Hydroxycitric acid lactone

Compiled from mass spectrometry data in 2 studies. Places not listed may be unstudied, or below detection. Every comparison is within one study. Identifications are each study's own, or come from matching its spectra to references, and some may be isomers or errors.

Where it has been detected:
- urine (Homo sapiens)	1 study
- cecal contents (Mus musculus)	1 study
- cecal contents (Mus musculus with Eggerthella lenta)	1 study
- large intestine contents (Mus musculus)	1 study
- large intestine contents (Mus musculus with Eggerthella lenta)	1 study
- small intestine contents (Mus musculus)	1 study
- small intestine contents (Mus musculus with Eggerthella lenta)	1 study